**Escherichia coli msbA (ATP-dependent lipid A-core flippase)**

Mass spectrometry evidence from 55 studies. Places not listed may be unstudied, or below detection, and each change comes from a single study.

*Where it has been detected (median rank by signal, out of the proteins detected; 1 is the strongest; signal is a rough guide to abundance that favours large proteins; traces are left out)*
- cultured cells (Escherichia coli with Piromyces finnis)	no. 520 of 1600 (1 study)
- cultured cells	no. 710 of 1900 (45 studies, middle half 580 to 810)
- cultured cells (Escherichia coli with Escherichia virus T7)	no. 890 of 2700 (1 study)
- biofilm	no. 800 of 2100 (2 studies, 600 to 990)
- cultured cells (Escherichia coli with Eggerthella lenta)	no. 750 of 1300 (1 study)
- cultured cells (Escherichia coli with Escherichia phage hildybeyeler)	no. 1200 of 2400 (1 study)

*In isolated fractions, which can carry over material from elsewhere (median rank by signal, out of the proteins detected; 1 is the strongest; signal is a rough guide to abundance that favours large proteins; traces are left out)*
- cultured cells, membrane vesicles, gradient fraction 4	no. 26 of 2000 (1 study)
- cultured cells, membrane vesicles, gradient fraction 5	no. 30 of 2000 (1 study)
- cultured cells, membrane vesicles, gradient fraction 3	no. 36 of 1600 (1 study)
- cultured cells, membrane vesicles, gradient fraction 6	no. 42 of 2000 (1 study)
- cultured cells, membrane vesicles, gradient fraction 2	no. 42 of 760 (1 study)
- cultured cells, membrane vesicles, gradient fraction 7	no. 68 of 2000 (1 study)
- cultured cells, membrane vesicles, gradient fraction 11	no. 96 of 1900 (1 study)
- cultured cells, membranes	no. 120 of 1600 (2 studies, 57 to 180)
- cultured cells, Tris/SDS-soluble fraction	no. 79 of 650 (1 study)
- cultured cells, membrane vesicles, gradient fraction 8	no. 170 of 2000 (1 study)
- cultured cells, 50S ribosomal particles	no. 170 of 860 (1 study)
- cultured cells, Tris/Triton X-100-soluble fraction	no. 170 of 820 (1 study)
- cultured cells, 40S particles	no. 210 of 1000 (1 study)
- cultured cells, insoluble fraction	no. 320 of 2000 (2 studies, 300 to 330)
- cultured cells, 30S ribosomal particles	no. 230 of 1000 (1 study)
- cultured cells, 20S particles	no. 290 of 1100 (1 study)

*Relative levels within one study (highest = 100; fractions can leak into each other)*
- fractions of cultured cells: membrane vesicles, gradient fraction 4 100, membrane vesicles, gradient fraction 3 86, membrane vesicles, gradient fraction 5 81, membrane vesicles, gradient fraction 6 60, down to membrane vesicles 27
- fractions of cultured cells: Tris/SDS-soluble fraction 100, Tris/Triton X-100-soluble fraction 51

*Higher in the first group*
- periplasmic hGH production (DsbA signal peptide) vs empty vector, in Escherichia coli W3110 Δrha cells carrying a rhamnose-inducible expression vector, grown in LB: 1.9-fold (n=3)
- periplasmic hGH production (Hbp signal peptide) vs empty vector, in Escherichia coli W3110 Δrha cells carrying a rhamnose-inducible expression vector, grown in LB: 1.8-fold (n=3)
- periplasmic hGH production (OmpA signal peptide) vs empty vector, in Escherichia coli W3110 Δrha cells carrying a rhamnose-inducible expression vector, grown in LB: 3.2-fold (n=3)
- periplasmic hGH production (PhoA signal peptide) vs empty vector, in Escherichia coli W3110 Δrha cells carrying a rhamnose-inducible expression vector, grown in LB: 2.5-fold (n=3)
- 90 min outgrowth vs stationary phase (0 min), in Escherichia coli K-12 cells growing in LB: 2.3-fold (n=2)
- nitroxoline-resistant mutant M10 vs wild type, in Escherichia coli ATCC 25922 grown to early stationary phase in Mueller-Hinton broth: 1.6-fold (n=4)

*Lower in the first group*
- Resc4 expression vs natural metC expression, in soluble fraction of E. coli delta metC cells grown in minimal medium to stationary phase: 2-fold (n=3)

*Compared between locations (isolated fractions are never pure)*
- Tris/Triton X-100-soluble fraction vs Tris-soluble fraction, in Escherichia coli K-12 MG1655 cells grown in LB to early stationary phase: quantified only in Triton-soluble (n=3)
- Tris/SDS-soluble fraction vs Tris-soluble fraction, in Escherichia coli K-12 MG1655 cells grown in LB to early stationary phase: quantified only in SDS-soluble (n=3)